# Protein abundance in human U2OS T-REx cells carrying uninduced FLAG-HA-FAM134B [1-274 of 4661]

Whole-cell proteome of human U2OS osteosarcoma cells that stably carry a doxycycline-inducible FLAG-HA-tagged FAM134B (RETREG1) transgene, sampled without doxycycline. FAM134B is the best-characterised ER-phagy receptor: its reticulon homology domain curves and fragments ER membranes, and its LC3-interacting region links these fragments to autophagosomes.

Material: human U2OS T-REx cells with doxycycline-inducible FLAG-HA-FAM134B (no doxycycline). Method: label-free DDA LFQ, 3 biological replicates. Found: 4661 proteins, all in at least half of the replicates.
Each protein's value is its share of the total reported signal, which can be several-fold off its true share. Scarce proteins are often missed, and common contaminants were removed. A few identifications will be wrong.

| symbol | protein id | description | share (ppm) |
| --- | --- | --- | --- |
| ACTG1 | P63261 | Actin, cytoplasmic 2 | 25000 |
| GAPDH | P04406 | Glyceraldehyde-3-phosphate dehydrogenase | 20000 |
| HSP90AB1 | P08238 | Heat shock protein HSP 90-beta | 18000 |
| ANXA2/ANXA2P2 | P07355 | Annexin A2 | 13000 |
| TUBB4B | P68371 | Tubulin beta-4B chain | 13000 |
| PKM | P14618 | Pyruvate kinase PKM | 13000 |
| TUBA1C | Q9BQE3 | Tubulin alpha-1C chain | 13000 |
| EEF2 | P13639 | Elongation factor 2 | 12000 |
| HSPA8 | P11142 | Heat shock cognate 71 kDa protein | 12000 |
| EEF1A1/EEF1A1P5 | P68104 | Elongation factor 1-alpha 1 | 12000 |
| ENO1 | P06733 | Alpha-enolase | 11000 |
| MYH9 | P35579 | Myosin-9 | 11000 |
| FLNA | P21333 | Filamin-A | 10000 |
| AHNAK | Q09666 | Neuroblast differentiation-associated protein AHNAK | 9800 |
| LDHA | P00338 | L-lactate dehydrogenase A chain | 8500 |
| LDHB | P07195 | L-lactate dehydrogenase B chain | 8000 |
| PLEC | Q15149 | Plectin | 7800 |
| HSP90AA1 | P07900 | Heat shock protein HSP 90-alpha | 7600 |
| HSPD1 | P10809 | 60 kDa heat shock protein, mitochondrial | 7100 |
| FASN | P49327 | Fatty acid synthase | 7000 |
| TPI1 | P60174 | Triosephosphate isomerase | 6700 |
| PRDX1 | Q06830 | Peroxiredoxin-1 | 6500 |
| PPIA | P62937 | Peptidyl-prolyl cis-trans isomerase A | 6500 |
| CFL1 | P23528 | Cofilin-1 | 5800 |
| YWHAZ | P63104 | 14-3-3 protein zeta/delta | 5300 |
| NME2 | P22392 | Nucleoside diphosphate kinase B | 4900 |
| EZR | P15311 | Ezrin | 4900 |
| ALDOA | P04075 | Fructose-bisphosphate aldolase A | 4600 |
| CCT8 | P50990 | T-complex protein 1 subunit theta | 4400 |
| STIP1 | P31948 | Stress-induced-phosphoprotein 1 | 4400 |
| TAGLN2 | P37802 | Transgelin-2 | 4400 |
| VCP | P55072 | Transitional endoplasmic reticulum ATPase | 4300 |
| PGK1 | P00558 | Phosphoglycerate kinase 1 | 4300 |
| RAN | P62826 | GTP-binding nuclear protein Ran | 4000 |
| HSPB1 | P04792 | Heat shock protein beta-1 | 3900 |
| ANXA1 | P04083 | Annexin A1 | 3700 |
| SFN | P31947 | 14-3-3 protein sigma | 3700 |
| CCT5 | P48643 | T-complex protein 1 subunit epsilon | 3600 |
| EEF1G | P26641 | Elongation factor 1-gamma | 3600 |
| HSPA4 | P34932 | Heat shock 70 kDa protein 4 | 3500 |
| TLN1 | Q9Y490 | Talin-1 | 3400 |
| ATP5F1B | P06576 | ATP synthase F(1) complex subunit beta, mitochondrial | 3400 |
| CCT2 | P78371 | T-complex protein 1 subunit beta | 3400 |
| EIF4A1 | P60842 | Eukaryotic initiation factor 4A-I | 3200 |
| HSPA9 | P38646 | Stress-70 protein, mitochondrial | 3200 |
| MTHFD1 | P11586 | C-1-tetrahydrofolate synthase, cytoplasmic | 3200 |
| PFN1 | P07737 | Profilin-1 | 3100 |
| CLTC | Q00610 | Clathrin heavy chain 1 | 3100 |
| FKBP4 | Q02790 | Peptidyl-prolyl cis-trans isomerase FKBP4 | 3100 |
| PGAM1 | P18669 | Phosphoglycerate mutase 1 | 3100 |
| ANXA5 | P08758 | Annexin A5 | 3000 |
| TPM3 | P06753 | Tropomyosin alpha-3 chain | 3000 |
| CCT3 | P49368 | T-complex protein 1 subunit gamma | 2900 |
| PDIA3 | P30101 | Protein disulfide-isomerase A3 | 2800 |
| UBA1 | P22314 | Ubiquitin-like modifier-activating enzyme 1 | 2800 |
| CCT7 | Q99832 | T-complex protein 1 subunit eta | 2800 |
| KRT8 | P05787 | Keratin, type II cytoskeletal 8 | 2800 |
| ATP5F1A | P25705 | ATP synthase F(1) complex subunit alpha, mitochondrial | 2800 |
| TCP1 | P17987 | T-complex protein 1 subunit alpha | 2800 |
| PAICS | P22234 | Bifunctional phosphoribosylaminoimidazole carboxylase/phosphoribosylaminoimidazole succinocarboxamide synthetase | 2700 |
| ACTC1/ACTA1/ACTG2/… | P68032 | Actin, alpha cardiac muscle 1 | 2700 |
| CCT6A | P40227 | T-complex protein 1 subunit zeta | 2700 |
| CCT4 | P50991 | T-complex protein 1 subunit delta | 2700 |
| IMPDH2 | P12268 | Inosine-5'-monophosphate dehydrogenase 2 | 2600 |
| HSP90B1 | P14625 | Endoplasmin | 2600 |
| ACTN1 | P12814 | Alpha-actinin-1 | 2600 |
| TKT | P29401 | Transketolase | 2500 |
| P4HB | P07237 | Protein disulfide-isomerase | 2500 |
| SLC25A5 | P05141 | ADP/ATP translocase 2 | 2500 |
| HSPA1B/HSPA1A | P0DMV9 | Heat shock 70 kDa protein 1B | 2400 |
| HSPA5 | P11021 | Endoplasmic reticulum chaperone BiP | 2400 |
| GDI2 | P50395 | Rab GDP dissociation inhibitor beta | 2400 |
| LGALS1 | P09382 | Galectin-1 | 2400 |
| HSPE1 | P61604 | 10 kDa heat shock protein, mitochondrial | 2300 |
| EEF1D | P29692 | Elongation factor 1-delta | 2300 |
| KPNB1 | Q14974 | Importin subunit beta-1 | 2300 |
| YWHAE | P62258 | 14-3-3 protein epsilon | 2200 |
| MSN | P26038 | Moesin | 2200 |
| MDH2 | P40926 | Malate dehydrogenase, mitochondrial | 2200 |
| CAP1 | Q01518 | Adenylyl cyclase-associated protein 1 | 2200 |
| RPS27A | P62979 | Ubiquitin-ribosomal protein eS31 fusion protein | 2100 |
| DYNC1H1 | Q14204 | Cytoplasmic dynein 1 heavy chain 1 | 2100 |
| FLNB | O75369 | Filamin-B | 2100 |
| VCL | P18206 | Vinculin | 2100 |
| CLIC1 | O00299 | Chloride intracellular channel protein 1 | 2100 |
| TUBB6 | Q9BUF5 | Tubulin beta-6 chain | 2100 |
| KRT18 | P05783 | Keratin, type I cytoskeletal 18 | 2000 |
| HSPH1 | Q92598 | Heat shock protein 105 kDa | 2000 |
| FSCN1 | Q16658 | Fascin | 2000 |
| TUBB | P07437 | Tubulin beta chain | 1900 |
| AHCY | P23526 | Adenosylhomocysteinase | 1900 |
| PRKDC | P78527 | DNA-dependent protein kinase catalytic subunit | 1800 |
| NAP1L1 | P55209 | Nucleosome assembly protein 1-like 1 | 1800 |
| MAGEA4 | P43358 | Melanoma-associated antigen 4 | 1800 |
| LRPPRC | P42704 | Leucine-rich PPR motif-containing protein, mitochondrial | 1800 |
| PHB2 | Q99623 | Prohibitin-2 | 1800 |
| YWHAQ | P27348 | 14-3-3 protein theta | 1700 |
| YWHAB | P31946 | 14-3-3 protein beta/alpha | 1700 |
| XRCC5 | P13010 | X-ray repair cross-complementing protein 5 | 1700 |
| TARS1 | P26639 | Threonine--tRNA ligase 1, cytoplasmic | 1700 |
| HMGB1/HMGB1P1 | P09429 | High mobility group protein B1 | 1600 |
| PCBP1 | Q15365 | Poly(rC)-binding protein 1 | 1600 |
| PSMD2 | Q13200 | 26S proteasome non-ATPase regulatory subunit 2 | 1600 |
| CALR | P27797 | Calreticulin | 1600 |
| HNRNPK | P61978 | Heterogeneous nuclear ribonucleoprotein K | 1600 |
| EPRS1 | P07814 | Bifunctional glutamate/proline--tRNA ligase | 1500 |
| GANAB | Q14697 | Neutral alpha-glucosidase AB | 1500 |
| PHB1 | P35232 | Prohibitin 1 | 1500 |
| HMGCS1 | Q01581 | Hydroxymethylglutaryl-CoA synthase, cytoplasmic | 1500 |
| TUBA1B | P68363 | Tubulin alpha-1B chain | 1500 |
| GSTP1 | P09211 | Glutathione S-transferase P | 1500 |
| CSE1L | P55060 | Exportin-2 | 1500 |
| EIF5A/EIF5AL1/EIF5A2 | P63241 | Eukaryotic translation initiation factor 5A-1 | 1500 |
| GPI | P06744 | Glucose-6-phosphate isomerase | 1400 |
| XRCC6 | P12956 | X-ray repair cross-complementing protein 6 | 1400 |
| SOD1 | P00441 | Superoxide dismutase [Cu-Zn] | 1400 |
| PDIA6 | Q15084 | Protein disulfide-isomerase A6 | 1400 |
| SET | Q01105 | Protein SET | 1400 |
| GARS1 | P41250 | Glycine--tRNA ligase | 1400 |
| ACLY | P53396 | ATP-citrate synthase | 1400 |
| NASP | P49321 | Nuclear autoantigenic sperm protein | 1400 |
| NCL | P19338 | Nucleolin | 1400 |
| RPS4X | P62701 | Small ribosomal subunit protein eS4, X isoform | 1400 |
| GART | P22102 | Trifunctional purine biosynthetic protein adenosine-3 | 1300 |
| EEF1A2 | Q05639 | Elongation factor 1-alpha 2 | 1300 |
| G6PD | P11413 | Glucose-6-phosphate 1-dehydrogenase | 1300 |
| GOT2 | P00505 | Aspartate aminotransferase, mitochondrial | 1300 |
| CAD | P27708 | Multifunctional protein CAD | 1300 |
| USP5 | P45974 | Ubiquitin carboxyl-terminal hydrolase 5 | 1300 |
| FABP5 | Q01469 | Fatty acid-binding protein 5 | 1300 |
| KPNA2 | P52292 | Importin subunit alpha-1 | 1300 |
| DHRS2 | Q13268 | Dehydrogenase/reductase SDR family member 2, mitochondrial | 1300 |
| TRIM28 | Q13263 | Transcription intermediary factor 1-beta | 1300 |
| PPA1 | Q15181 | Inorganic pyrophosphatase | 1300 |
| PRDX6 | P30041 | Peroxiredoxin-6 | 1300 |
| ANXA6 | P08133 | Annexin A6 | 1200 |
| EIF2S1 | P05198 | Eukaryotic translation initiation factor 2 subunit 1 | 1200 |
| HNRNPM | P52272 | Heterogeneous nuclear ribonucleoprotein M | 1200 |
| EIF3A | Q14152 | Eukaryotic translation initiation factor 3 subunit A | 1200 |
| RPS3 | P23396 | Small ribosomal subunit protein uS3 | 1200 |
| MT2A | P02795 | Metallothionein-2 | 1200 |
| NPM1 | P06748 | Nucleophosmin | 1200 |
| PGD | P52209 | 6-phosphogluconate dehydrogenase, decarboxylating | 1200 |
| STMN1 | P16949 | Stathmin | 1200 |
| SHMT2 | P34897 | Serine hydroxymethyltransferase, mitochondrial | 1200 |
| PABPC1/PABPC3 | P11940 | Polyadenylate-binding protein 1 | 1200 |
| TYMS | P04818 | Thymidylate synthase | 1200 |
| PPP2R1A | P30153 | Serine/threonine-protein phosphatase 2A 65 kDa regulatory subunit A alpha isoform | 1200 |
| KARS1 | Q15046 | Lysine--tRNA ligase | 1200 |
| TUFM | P49411 | Elongation factor Tu, mitochondrial | 1100 |
| IQGAP1 | P46940 | Ras GTPase-activating-like protein IQGAP1 | 1100 |
| PPIB | P23284 | Peptidyl-prolyl cis-trans isomerase B | 1100 |
| ARHGDIA | P52565 | Rho GDP-dissociation inhibitor 1 | 1100 |
| CS | O75390 | Citrate synthase, mitochondrial | 1100 |
| MDH1 | P40925 | Malate dehydrogenase, cytoplasmic | 1100 |
| AARS1 | P49588 | Alanine--tRNA ligase, cytoplasmic | 1100 |
| TPT1 | P13693 | Translationally-controlled tumor protein | 1100 |
| HADHA | P40939 | Trifunctional enzyme subunit alpha, mitochondrial | 1100 |
| RPS3A | P61247 | Small ribosomal subunit protein eS1 | 1100 |
| HNRNPU | Q00839 | Heterogeneous nuclear ribonucleoprotein U | 1100 |
| QARS1 | P47897 | Glutamine--tRNA ligase | 1100 |
| LASP1 | Q14847 | LIM and SH3 domain protein 1 | 1100 |
| EIF3B | P55884 | Eukaryotic translation initiation factor 3 subunit B | 1100 |
| RPL4 | P36578 | Large ribosomal subunit protein uL4 | 1000 |
| RPL10 | P27635 | Large ribosomal subunit protein uL16 | 1000 |
| PA2G4 | Q9UQ80 | Proliferation-associated protein 2G4 | 1000 |
| TUBB2B | Q9BVA1 | Tubulin beta-2B chain | 1000 |
| GCN1 | Q92616 | Stalled ribosome sensor GCN1 | 1000 |
| CNDP2 | Q96KP4 | Cytosolic non-specific dipeptidase | 1000 |
| CACYBP | Q9HB71 | Calcyclin-binding protein | 1000 |
| DARS1 | P14868 | Aspartate--tRNA ligase, cytoplasmic | 1000 |
| DDB1 | Q16531 | DNA damage-binding protein 1 | 1000 |
| RPL3 | P39023 | Large ribosomal subunit protein uL3 | 1000 |
| CLIC4 | Q9Y696 | Chloride intracellular channel protein 4 | 1000 |
| TFRC | P02786 | Transferrin receptor protein 1 | 990 |
| MAP4 | P27816 | Microtubule-associated protein 4 | 990 |
| YWHAG | P61981 | 14-3-3 protein gamma | 990 |
| RPL5 | P46777 | Large ribosomal subunit protein uL18 | 990 |
| MYL6 | P60660 | Myosin light polypeptide 6 | 980 |
| TPM1 | P09493 | Tropomyosin alpha-1 chain | 970 |
| FUBP1 | Q96AE4 | Far upstream element-binding protein 1 | 950 |
| PSMA1 | P25786 | Proteasome subunit alpha type-1 | 950 |
| PCNA | P12004 | Proliferating cell nuclear antigen | 950 |
| CTPS1 | P17812 | CTP synthase 1 | 950 |
| RANGAP1 | P46060 | Ran GTPase-activating protein 1 | 940 |
| ATIC | P31939 | Bifunctional purine biosynthesis protein ATIC | 940 |
| DNM1L | O00429 | Dynamin-1-like protein | 940 |
| S100A11 | P31949 | Protein S100-A11 | 930 |
| YARS1 | P54577 | Tyrosine--tRNA ligase, cytoplasmic | 930 |
| IPO5 | O00410 | Importin-5 | 920 |
| COPA | P53621 | Coatomer subunit alpha | 920 |
| MIF | P14174 | Macrophage migration inhibitory factor | 920 |
| RECQL | P46063 | ATP-dependent DNA helicase Q1 | 920 |
| RPS9 | P46781 | Small ribosomal subunit protein uS4 | 910 |
| EEF1B2 | P24534 | Elongation factor 1-beta | 910 |
| ATP1A1 | P05023 | Sodium/potassium-transporting ATPase subunit alpha-1 | 890 |
| CHORDC1 | Q9UHD1 | Cysteine and histidine-rich domain-containing protein 1 | 890 |
| PHGDH | O43175 | D-3-phosphoglycerate dehydrogenase | 890 |
| PSMC3 | P17980 | 26S proteasome regulatory subunit 6A | 890 |
| S100A10 | P60903 | Protein S100-A10 | 880 |
| RPS2 | P15880 | Small ribosomal subunit protein uS5 | 880 |
| RHOC | P08134 | Rho-related GTP-binding protein RhoC | 880 |
| GOT1 | P17174 | Aspartate aminotransferase, cytoplasmic | 870 |
| RPSA | P08865 | Small ribosomal subunit protein uS2 | 870 |
| RPS8 | P62241 | Small ribosomal subunit protein eS8 | 870 |
| NUDC | Q9Y266 | Nuclear migration protein nudC | 860 |
| PDCD6IP | Q8WUM4 | Programmed cell death 6-interacting protein | 860 |
| PSMA7 | O14818 | Proteasome subunit alpha type-7 | 860 |
| PTGES3 | Q15185 | Prostaglandin E synthase 3 | 850 |
| RACK1 | P63244 | Small ribosomal subunit protein RACK1 | 850 |
| PEBP1 | P30086 | Phosphatidylethanolamine-binding protein 1 | 840 |
| PSME2 | Q9UL46 | Proteasome activator complex subunit 2 | 830 |
| DPYSL2 | Q16555 | Dihydropyrimidinase-related protein 2 | 820 |
| RAB1A | P62820 | Ras-related protein Rab-1A | 820 |
| RPL8 | P62917 | Large ribosomal subunit protein uL2 | 810 |
| PSMC6 | P62333 | 26S proteasome regulatory subunit 10B | 810 |
| SLC3A2 | P08195 | Amino acid transporter heavy chain SLC3A2 | 800 |
| RPS18 | P62269 | Small ribosomal subunit protein uS13 | 800 |
| DNAJA1 | P31689 | DnaJ homolog subfamily A member 1 | 800 |
| ANP32A | P39687 | Acidic leucine-rich nuclear phosphoprotein 32 family member A | 800 |
| HADHB | P55084 | Trifunctional enzyme subunit beta, mitochondrial | 800 |
| RPL6 | Q02878 | Large ribosomal subunit protein eL6 | 790 |
| PRDX5 | P30044 | Peroxiredoxin-5, mitochondrial | 780 |
| TXNRD1 | Q16881 | Thioredoxin reductase 1, cytoplasmic | 780 |
| RPN1 | P04843 | Dolichyl-diphosphooligosaccharide--protein glycosyltransferase subunit 1 | 780 |
| RPS11 | P62280 | Small ribosomal subunit protein uS17 | 780 |
| TMSB10 | P63313 | Thymosin beta-10 | 780 |
| RARS1 | P54136 | Arginine--tRNA ligase, cytoplasmic | 770 |
| STRAP | Q9Y3F4 | Serine-threonine kinase receptor-associated protein | 770 |
| PARK7 | Q99497 | Parkinson disease protein 7 | 770 |
| RPL7 | P18124 | Large ribosomal subunit protein uL30 | 760 |
| IARS1 | P41252 | Isoleucine--tRNA ligase, cytoplasmic | 760 |
| RPLP0 | P05388 | Large ribosomal subunit protein uL10 | 760 |
| RPL7A | P62424 | Large ribosomal subunit protein eL8 | 750 |
| FH | P07954 | Fumarate hydratase, mitochondrial | 750 |
| TGM2 | P21980 | Protein-glutamine gamma-glutamyltransferase 2 | 750 |
| RPS5 | P46782 | Small ribosomal subunit protein uS7 | 750 |
| PSMC4 | P43686 | 26S proteasome regulatory subunit 6B | 740 |
| PSMC2 | P35998 | 26S proteasome regulatory subunit 7 | 740 |
| IL18 | Q14116 | Interleukin-18 | 740 |
| RANBP1 | P43487 | Ran-specific GTPase-activating protein | 740 |
| RPL18 | Q07020 | Large ribosomal subunit protein eL18 | 740 |
| VARS1 | P26640 | Valine--tRNA ligase | 730 |
| CNN3 | Q15417 | Calponin-3 | 730 |
| VIM | P08670 | Vimentin | 730 |
| RPS12 | P25398 | Small ribosomal subunit protein eS12 | 730 |
| PSMD11 | O00231 | 26S proteasome non-ATPase regulatory subunit 11 | 720 |
| GSTO1 | P78417 | Glutathione S-transferase omega-1 | 720 |
| DDX39B | Q13838 | Spliceosome RNA helicase DDX39B | 720 |
| EIF4G1 | Q04637 | Eukaryotic translation initiation factor 4 gamma 1 | 720 |
| SERPINH1 | P50454 | Serpin H1 | 720 |
| PSMD1 | Q99460 | 26S proteasome non-ATPase regulatory subunit 1 | 720 |
| IPO7 | O95373 | Importin-7 | 710 |
| NPEPPS | P55786 | Puromycin-sensitive aminopeptidase | 710 |
| PLIN3 | O60664 | Perilipin-3 | 710 |
| ST13 | P50502 | Hsc70-interacting protein | 710 |
| PTBP1 | P26599 | Polypyrimidine tract-binding protein 1 | 710 |
| PFAS | O15067 | Phosphoribosylformylglycinamidine synthase | 710 |
| ITGB1 | P05556 | Integrin beta-1 | 700 |
| RPS7 | P62081 | Small ribosomal subunit protein eS7 | 690 |
| SUB1 | P53999 | Activated RNA polymerase II transcriptional coactivator p15 | 680 |
| WDR1 | O75083 | WD repeat-containing protein 1 | 680 |
| CANX | P27824 | Calnexin | 680 |
| GMPS | P49915 | GMP synthase [glutamine-hydrolyzing] | 670 |
| TUBB8 | Q3ZCM7 | Tubulin beta-8 chain | 670 |
| RPL10A | P62906 | Large ribosomal subunit protein uL1 | 670 |
| RPS16 | P62249 | Small ribosomal subunit protein uS9 | 670 |
| RPL11 | P62913 | Large ribosomal subunit protein uL5 | 670 |
| RPS6 | P62753 | Small ribosomal subunit protein eS6 | 650 |
| SEPTIN9 | Q9UHD8 | Septin-9 | 650 |
| SPTBN1 | Q01082 | Spectrin beta chain, non-erythrocytic 1 | 650 |
| HNRNPF | P52597 | Heterogeneous nuclear ribonucleoprotein F | 650 |
| RBBP4 | Q09028 | Histone-binding protein RBBP4 | 650 |
| PRKCSH | P14314 | Glucosidase 2 subunit beta | 650 |

Abundant cytoskeletal, glycolytic and chaperone proteins lead the list, as expected for whole cultured cells.